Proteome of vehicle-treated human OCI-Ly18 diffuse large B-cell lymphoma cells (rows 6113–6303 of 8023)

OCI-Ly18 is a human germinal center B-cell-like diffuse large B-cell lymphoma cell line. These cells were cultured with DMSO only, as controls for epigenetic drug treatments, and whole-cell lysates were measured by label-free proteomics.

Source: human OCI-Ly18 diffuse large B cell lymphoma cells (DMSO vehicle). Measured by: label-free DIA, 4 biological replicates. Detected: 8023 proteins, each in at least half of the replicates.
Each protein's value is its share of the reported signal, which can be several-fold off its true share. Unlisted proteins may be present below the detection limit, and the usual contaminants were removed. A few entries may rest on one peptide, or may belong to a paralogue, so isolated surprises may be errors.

| Symbol | Protein | Amount (ppm) | Detected in |
| --- | --- | --- | --- |
| RHPN2 | Rhophilin-2 | 3.6 | 4/4 |
| S100A9 | Protein S100-A9 | 3.6 | 2/4 |
| ZNF865 | Zinc finger protein 865 | 3.6 | 4/4 |
| COQ10A | Coenzyme Q-binding protein COQ10 homolog A, mitochondrial | 3.6 | 4/4 |
| CEP63 | Centrosomal protein of 63 kDa | 3.6 | 4/4 |
| CD46 | Membrane cofactor protein | 3.6 | 4/4 |
| FMNL2 | Formin-like protein 2 | 3.6 | 4/4 |
| SRD5A3 | Polyprenal reductase | 3.6 | 4/4 |
| PARP9 | Protein mono-ADP-ribosyltransferase PARP9 | 3.6 | 4/4 |
| EIF2AK4 | eIF-2-alpha kinase GCN2 | 3.6 | 4/4 |
| SPRYD7 | SPRY domain-containing protein 7 | 3.6 | 4/4 |
| PRKAA2 | 5'-AMP-activated protein kinase catalytic subunit alpha-2 | 3.6 | 4/4 |
| TBC1D25 | TBC1 domain family member 25 | 3.6 | 4/4 |
| PRKAR1B | cAMP-dependent protein kinase type I-beta regulatory subunit | 3.6 | 4/4 |
| TNRC6C | Trinucleotide repeat-containing gene 6C protein | 3.6 | 4/4 |
| CLYBL | Citramalyl-CoA lyase, mitochondrial | 3.6 | 4/4 |
| COMMD4 | COMM domain-containing protein 4 | 3.6 | 4/4 |
| ANKRD29 | Ankyrin repeat domain-containing protein 29 | 3.6 | 3/4 |
| NR2C2 | Nuclear receptor subfamily 2 group C member 2 | 3.6 | 4/4 |
| KCT2 | Keratinocyte-associated transmembrane protein 2 | 3.6 | 4/4 |
| TRIM11 | E3 ubiquitin-protein ligase TRIM11 | 3.6 | 4/4 |
| MTFR1L | Mitochondrial fission regulator 1-like | 3.5 | 4/4 |
| LIMK1 | LIM domain kinase 1 | 3.5 | 4/4 |
| LUM | Lumican | 3.5 | 4/4 |
| CNOT6 | CCR4-NOT transcription complex subunit 6 | 3.5 | 4/4 |
| DCAF4 | DDB1- and CUL4-associated factor 4 | 3.5 | 4/4 |
| FNDC3A | Fibronectin type-III domain-containing protein 3A | 3.5 | 4/4 |
| CD84 | SLAM family member 5 | 3.5 | 4/4 |
| ZNF346 | Zinc finger protein 346 | 3.5 | 4/4 |
| DYNC2LI1 | Cytoplasmic dynein 2 light intermediate chain 1 | 3.5 | 4/4 |
| CTNNB1 | Catenin beta-1 | 3.5 | 2/4 |
| CANT1 | Soluble calcium-activated nucleotidase 1 | 3.5 | 4/4 |
| ATPAF2 | ATP synthase mitochondrial F1 complex assembly factor 2 | 3.5 | 4/4 |
| MINDY3 | Ubiquitin carboxyl-terminal hydrolase MINDY-3 | 3.5 | 4/4 |
| SEC61G | Protein transport protein Sec61 subunit gamma | 3.5 | 4/4 |
| GTF2A1 | Transcription initiation factor IIA subunit 1 | 3.5 | 4/4 |
| DIS3L | DIS3-like exonuclease 1 | 3.5 | 4/4 |
| MTERF4 | Transcription termination factor 4, mitochondrial | 3.5 | 4/4 |
| RTN2 | Reticulon-2 | 3.5 | 2/4 |
| CENPP | Centromere protein P | 3.5 | 4/4 |
| FAM20B | Glycosaminoglycan xylosylkinase | 3.5 | 4/4 |
| LIMK2 | LIM domain kinase 2 | 3.5 | 4/4 |
| FLVCR1 | Choline/ethanolamine transporter FLVCR1 | 3.5 | 4/4 |
| FN1 | Fibronectin | 3.5 | 4/4 |
| CLEC2D | C-type lectin domain family 2 member D | 3.5 | 4/4 |
| APOBEC3F | DNA dC->dU-editing enzyme APOBEC-3F | 3.5 | 4/4 |
| PIGU | GPI-anchor transamidase component PIGU | 3.5 | 4/4 |
| ATG16L1 | Autophagy-related protein 16-1 | 3.4 | 4/4 |
| PGS1 | CDP-diacylglycerol--glycerol-3-phosphate 3-phosphatidyltransferase, mitochondrial | 3.4 | 4/4 |
| GRIP1 | Glutamate receptor-interacting protein 1 | 3.4 | 4/4 |
| NDRG4 | Protein NDRG4 | 3.4 | 4/4 |
| GCAT | 2-amino-3-ketobutyrate coenzyme A ligase, mitochondrial | 3.4 | 4/4 |
| CDKN3 | Cyclin-dependent kinase inhibitor 3 | 3.4 | 3/4 |
| CENPE | Centromere-associated protein E | 3.4 | 4/4 |
| LSM5 | U6 snRNA-associated Sm-like protein LSm5 | 3.4 | 4/4 |
| ARB2A | Cotranscriptional regulator ARB2A | 3.4 | 4/4 |
| PPP1R11 | E3 ubiquitin-protein ligase PPP1R11 | 3.4 | 4/4 |
| LAPTM4A | Lysosomal-associated transmembrane protein 4A | 3.4 | 3/4 |
| HSP90AA5P | Putative heat shock protein HSP 90-alpha A5 | 3.4 | 4/4 |
| SLC30A1 | Proton-coupled zinc antiporter SLC30A1 | 3.4 | 4/4 |
| MLKL | Mixed lineage kinase domain-like protein | 3.4 | 4/4 |
| LUZP1 | Leucine zipper protein 1 | 3.4 | 4/4 |
| HDAC4 | Histone deacetylase 4 | 3.4 | 4/4 |
| IRS1 | Insulin receptor substrate 1 | 3.4 | 4/4 |
| PDK1 | [Pyruvate dehydrogenase (acetyl-transferring)] kinase isozyme 1, mitochondrial | 3.4 | 4/4 |
| FGFR1OP2 | FGFR1 oncogene partner 2 | 3.4 | 4/4 |
| LGMN | Legumain | 3.4 | 4/4 |
| SMPD2 | Sphingomyelin phosphodiesterase 2 | 3.4 | 4/4 |
| SNRNP48 | U11/U12 small nuclear ribonucleoprotein 48 kDa protein | 3.4 | 4/4 |
| HEATR6 | HEAT repeat-containing protein 6 | 3.4 | 4/4 |
| C2CD2L | Phospholipid transfer protein C2CD2L | 3.4 | 4/4 |
| FAM8A1 | Protein FAM8A1 | 3.4 | 4/4 |
| FHIP2A | FHF complex subunit HOOK interacting protein 2A | 3.4 | 4/4 |
| SESTD1 | SEC14 domain and spectrin repeat-containing protein 1 | 3.4 | 3/4 |
| PMAIP1 | Phorbol-12-myristate-13-acetate-induced protein 1 | 3.4 | 4/4 |
| YAP1 | Transcriptional coactivator YAP1 | 3.4 | 4/4 |
| ATG4C | Cysteine protease ATG4C | 3.4 | 4/4 |
| MAPKBP1 | Mitogen-activated protein kinase-binding protein 1 | 3.3 | 4/4 |
| FYCO1 | FYVE and coiled-coil domain-containing protein 1 | 3.3 | 4/4 |
| FSD1 | Fibronectin type III and SPRY domain-containing protein 1 | 3.3 | 3/4 |
| NTAQ1 | Protein N-terminal glutamine amidohydrolase | 3.3 | 4/4 |
| SLC23A2 | Solute carrier family 23 member 2 | 3.3 | 4/4 |
| AGA | N(4)-(beta-N-acetylglucosaminyl)-L-asparaginase | 3.3 | 4/4 |
| UNC13D | Protein unc-13 homolog D | 3.3 | 4/4 |
| PNISR | Arginine/serine-rich protein PNISR | 3.3 | 4/4 |
| RAB23 | Ras-related protein Rab-23 | 3.3 | 4/4 |
| KMO | Kynurenine 3-monooxygenase | 3.3 | 4/4 |
| GNAZ | Guanine nucleotide-binding protein G(z) subunit alpha | 3.3 | 4/4 |
| NHEJ1 | Non-homologous end-joining factor 1 | 3.3 | 4/4 |
| FAM118A | Protein FAM118A | 3.3 | 4/4 |
| BCAR1 | Breast cancer anti-estrogen resistance protein 1 | 3.3 | 4/4 |
| DGKE | Diacylglycerol kinase epsilon | 3.3 | 4/4 |
| MROH1 | Maestro heat-like repeat-containing protein family member 1 | 3.3 | 4/4 |
| SHFL | Shiftless antiviral inhibitor of ribosomal frameshifting protein | 3.3 | 4/4 |
| MINDY4 | Probable ubiquitin carboxyl-terminal hydrolase MINDY-4 | 3.3 | 4/4 |
| INPP5F | Phosphatidylinositide phosphatase SAC2 | 3.3 | 4/4 |
| AUTS2 | Autism susceptibility gene 2 protein | 3.3 | 4/4 |
| CLIC6 | Chloride intracellular channel protein 6 | 3.3 | 4/4 |
| PROSER1 | Proline and serine-rich protein 1 | 3.3 | 4/4 |
| TP53INP1 | Tumor protein p53-inducible nuclear protein 1 | 3.3 | 4/4 |
| WDR45 | WD repeat domain phosphoinositide-interacting protein 4 | 3.3 | 4/4 |
| RLF | Zinc finger protein Rlf | 3.3 | 4/4 |
| PPP1R9A | Neurabin-1 | 3.3 | 4/4 |
| SCAMP4 | Secretory carrier-associated membrane protein 4 | 3.3 | 4/4 |
| ACAD10 | Acyl-CoA dehydrogenase family member 10 | 3.3 | 4/4 |
| PEX13 | Peroxisomal membrane protein PEX13 | 3.3 | 4/4 |
| GJC1 | Gap junction gamma-1 protein | 3.3 | 4/4 |
| UBE2B | Ubiquitin-conjugating enzyme E2 B | 3.3 | 4/4 |
| DNLZ | DNL-type zinc finger protein | 3.2 | 4/4 |
| CDCA3 | Cell division cycle-associated protein 3 | 3.2 | 4/4 |
| TBC1D22B | TBC1 domain family member 22B | 3.2 | 4/4 |
| RABAC1 | Prenylated Rab acceptor protein 1 | 3.2 | 4/4 |
| VRK2 | Serine/threonine-protein kinase VRK2 | 3.2 | 4/4 |
| BIK | Bcl-2-interacting killer | 3.2 | 4/4 |
| ITPRID2 | Protein ITPRID2 | 3.2 | 4/4 |
| CXXC5 | CXXC-type zinc finger protein 5 | 3.2 | 4/4 |
| PIGW | Glucosaminyl-phosphatidylinositol-acyltransferase PIGW | 3.2 | 4/4 |
| TMEM65 | Transmembrane protein 65 | 3.2 | 4/4 |
| HPSE | Heparanase | 3.2 | 4/4 |
| SNAP47 | Synaptosomal-associated protein 47 | 3.2 | 4/4 |
| FHIP1B | FHF complex subunit HOOK-interacting protein 1B | 3.2 | 4/4 |
| DENND4B | DENN domain-containing protein 4B | 3.2 | 4/4 |
| SP2 | Transcription factor Sp2 | 3.2 | 4/4 |
| PPM1H | Protein phosphatase 1H | 3.2 | 4/4 |
| RMND1 | Required for meiotic nuclear division protein 1 homolog | 3.2 | 4/4 |
| PXN | Paxillin | 3.2 | 4/4 |
| LMO4 | LIM domain transcription factor LMO4 | 3.2 | 4/4 |
| SMG5 | Nonsense-mediated mRNA decay factor SMG5 | 3.2 | 4/4 |
| EPC1 | Enhancer of polycomb homolog 1 | 3.2 | 4/4 |
| DAG1 | Dystroglycan 1 | 3.2 | 4/4 |
| IL4R | Interleukin-4 receptor subunit alpha | 3.2 | 4/4 |
| SLC35B3 | Adenosine 3'-phospho 5'-phosphosulfate transporter 2 | 3.2 | 4/4 |
| RAB6B | Ras-related protein Rab-6B | 3.2 | 4/4 |
| FBXW2 | F-box/WD repeat-containing protein 2 | 3.2 | 3/4 |
| APOBEC3D | DNA dC->dU-editing enzyme APOBEC-3D | 3.2 | 4/4 |
| CDK14 | Cyclin-dependent kinase 14 | 3.2 | 4/4 |
| TOX2 | TOX high mobility group box family member 2 | 3.2 | 4/4 |
| TATDN3 | Deoxyribonuclease TATDN3 | 3.2 | 4/4 |
| ARL6 | ADP-ribosylation factor-like protein 6 | 3.2 | 4/4 |
| PDE3B | cGMP-inhibited 3',5'-cyclic phosphodiesterase 3B | 3.1 | 4/4 |
| TGFB1 | Transforming growth factor beta-1 proprotein | 3.1 | 4/4 |
| ZBTB44 | Zinc finger and BTB domain-containing protein 44 | 3.1 | 2/4 |
| AP4B1 | AP-4 complex subunit beta-1 | 3.1 | 4/4 |
| IRS2 | Insulin receptor substrate 2 | 3.1 | 4/4 |
| TEFM | Transcription elongation factor, mitochondrial | 3.1 | 4/4 |
| KDM4B | Lysine-specific demethylase 4B | 3.1 | 4/4 |
| DAPL1 | Death-associated protein-like 1 | 3.1 | 4/4 |
| USP20 | Ubiquitin carboxyl-terminal hydrolase 20 | 3.1 | 4/4 |
| MAPK7 | Mitogen-activated protein kinase 7 | 3.1 | 4/4 |
| NET1 | Neuroepithelial cell-transforming gene 1 protein | 3.1 | 4/4 |
| ZNF511 | Zinc finger protein 511 | 3.1 | 4/4 |
| ANKRD49 | Ankyrin repeat domain-containing protein 49 | 3.1 | 4/4 |
| WDR19 | WD repeat-containing protein 19 | 3.1 | 4/4 |
| BMPR2 | Bone morphogenetic protein receptor type-2 | 3.1 | 4/4 |
| SH3BP5L | SH3 domain-binding protein 5-like | 3.1 | 4/4 |
| ZNF121 | Zinc finger protein 121 | 3.1 | 4/4 |
| SIMC1 | SUMO-interacting motif-containing protein 1 | 3.1 | 4/4 |
| SIKE1 | Suppressor of IKBKE 1 | 3.1 | 4/4 |
| PWWP3A | PWWP domain-containing DNA repair factor 3A | 3.1 | 4/4 |
| RIPK3 | Receptor-interacting serine/threonine-protein kinase 3 | 3.1 | 4/4 |
| GNPTG | N-acetylglucosamine-1-phosphotransferase subunit gamma | 3.1 | 3/4 |
| RTTN | Rotatin | 3.1 | 4/4 |
| ZRSR2 | U2 small nuclear ribonucleoprotein auxiliary factor 35 kDa subunit-related protein 2 | 3.1 | 4/4 |
| POGLUT2 | Protein O-glucosyltransferase 2 | 3.1 | 4/4 |
| MAP3K1 | Mitogen-activated protein kinase kinase kinase 1 | 3.1 | 4/4 |
| ALKBH4 | Alpha-ketoglutarate-dependent dioxygenase alkB homolog 4 | 3.1 | 4/4 |
| TMEM63B | Mechanosensitive cation channel TMEM63B | 3.1 | 4/4 |
| DEF8 | Differentially expressed in FDCP 8 homolog | 3.1 | 3/4 |
| ADCK5 | Uncharacterized aarF domain-containing protein kinase 5 | 3.1 | 4/4 |
| DENND1C | DENN domain-containing protein 1C | 3.1 | 4/4 |
| MANBA | Beta-mannosidase | 3.1 | 4/4 |
| C15orf39 | Uncharacterized protein C15orf39 | 3.1 | 4/4 |
| ITFG2 | KICSTOR complex protein ITFG2 | 3.1 | 4/4 |
| ATP11B | Phospholipid-transporting ATPase IF | 3.1 | 4/4 |
| NMNAT1 | Nicotinamide/nicotinic acid mononucleotide adenylyltransferase 1 | 3.1 | 4/4 |
| LCMT2 | tRNA wybutosine-synthesizing protein 4 | 3.1 | 4/4 |
| MLX | Max-like protein X | 3.1 | 4/4 |
| IKBIP | Inhibitor of nuclear factor kappa-B kinase-interacting protein | 3.1 | 4/4 |
| COMMD8 | COMM domain-containing protein 8 | 3.1 | 4/4 |
| TRAF4 | TNF receptor-associated factor 4 | 3.1 | 4/4 |
| RNF146 | E3 ubiquitin-protein ligase RNF146 | 3.1 | 4/4 |
| DEGS1 | Sphingolipid delta(4)-desaturase DES1 | 3.1 | 4/4 |
| CIAO3 | Cytosolic iron-sulfur assembly component 3 | 3 | 4/4 |
| STX2 | Syntaxin-2 | 3 | 4/4 |
| CHD9 | Chromodomain-helicase-DNA-binding protein 9 | 3 | 4/4 |
| SLC39A3 | Zinc transporter ZIP3 | 3 | 4/4 |
| ALAD | Delta-aminolevulinic acid dehydratase | 3 | 4/4 |
| NUDT4 | Diphosphoinositol polyphosphate phosphohydrolase 2 | 3 | 4/4 |
| RAB6C | Ras-related protein Rab-6C | 3 | 4/4 |
| CHST14 | Carbohydrate sulfotransferase 14 | 3 | 4/4 |
| PTGR3 | Prostaglandin reductase 3 | 3 | 4/4 |